# Lipoprotein, putative (PP_0139), Pseudomonas putida

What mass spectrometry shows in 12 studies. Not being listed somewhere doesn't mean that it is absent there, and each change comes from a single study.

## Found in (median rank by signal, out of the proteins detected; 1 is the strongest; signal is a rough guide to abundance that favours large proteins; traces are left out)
* cultured cells — no. 1200 of 2100 (12 studies, middle half 1200 to 1300)

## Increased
* Pseudomonas putida KT2440 CRISPRi strains engineered for isoprenol production | CRISPRi PP_0814+PP_0815+PP_1506 vs control strain | 1.6× (n=3)

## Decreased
* engineered Pseudomonas putida KT2440 strain 2162 cells | gacA deletion vs parent strain | 1.7× (n=4)
* genome-reduced Pseudomonas putida KT2440 SEM1.4 cells grown on acetate minimal medium | acetate-evolved clone vs parental strain, both grown in 100 mM acetate | 3× (n=4)
* genome-reduced Pseudomonas putida KT2440 SEM1.4 cells grown on acetate minimal medium | gacA E197K and fabB L77P double mutant vs parental strain, both grown in 100 mM acetate | 3.2× (n=4)

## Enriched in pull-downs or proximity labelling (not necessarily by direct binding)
* Pseudomonas putida KT2440 cells labeled in situ and enriched on streptavidin | PQQ2 probe vs native PQQ | 2× (n=4)
* Pseudomonas putida KT2440 cells labeled in situ and enriched on streptavidin | PQQ4 probe vs native PQQ | 2.2× (n=4)